**Cer 18:1;O2/24:1;O**

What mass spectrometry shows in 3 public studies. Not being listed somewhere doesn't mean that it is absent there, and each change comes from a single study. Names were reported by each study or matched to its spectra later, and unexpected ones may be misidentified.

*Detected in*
• stool (Homo sapiens)	1 study
• brown adipose tissue (Mus musculus)	1 study
• lung (Mus musculus)	1 study